== Crot (Peroxisomal carnitine O-octanoyltransferase), Rattus norvegicus ==

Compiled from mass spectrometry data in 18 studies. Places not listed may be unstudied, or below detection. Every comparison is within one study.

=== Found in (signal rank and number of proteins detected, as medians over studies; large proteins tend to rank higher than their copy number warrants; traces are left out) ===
• neurointermediate lobe of pituitary | rank 1800 of 7400 (2 studies, 1300 to 2300)
• liver | rank 1300 of 3500 (7 studies, 850 to 3400)
• testis | rank 1600 of 2900 (2 studies, 1200 to 2000)
• prostate | rank 1900 of 3900 (1 study)
• kidney | rank 3500 of 7600 (2 studies, 2800 to 4200)
• primitive heart tube | rank 4600 of 7100 (1 study)
• heart | rank 4500 of 6700 (1 study)
• heart primordium | rank 4700 of 7200 (1 study)

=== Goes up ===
• ZSF1 obese HFpEF vs WKY control, in liver of rats: 3.4-fold (n=5)
• Tbx18 transduction vs GFP transduction, in neonatal rat ventricular myocytes in culture: 1.5-fold (n=5)

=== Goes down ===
• 3 days of differentiation vs undifferentiated myoblasts, in membrane-enriched fraction of rat L6 myoblast cell line differentiated into myotubes: 1.8-fold (n=3)
• 7-day myotubes vs undifferentiated myoblasts, in membrane-enriched fraction of rat L6 myoblast cell line differentiated into myotubes: 2.4-fold (n=3)
• iE-DAP (24 h) vs untreated, in rat alveolar macrophage NR8383 cells: 1.5-fold (n=4)

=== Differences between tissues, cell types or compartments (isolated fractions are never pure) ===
• testis vs liver, both fresh frozen, in Rattus norvegicus: 2.7-fold higher (n=4)